Na(+)/H(+) antiporter NhaB (nhaB) in Vibrio cholerae [Q9KQU7]

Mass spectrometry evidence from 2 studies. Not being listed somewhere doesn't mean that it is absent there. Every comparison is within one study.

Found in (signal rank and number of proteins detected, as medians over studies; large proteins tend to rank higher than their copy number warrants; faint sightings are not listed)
- cultured cells — rank 970 of 2200 (1 study)

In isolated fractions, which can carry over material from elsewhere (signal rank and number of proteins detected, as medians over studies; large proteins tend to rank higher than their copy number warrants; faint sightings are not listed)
- cultured cells, membranes — rank 390 of 1700 (1 study)

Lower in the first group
- Vibrio cholerae cells; rpoN knockout vs wild type: 1.4-fold (n=4)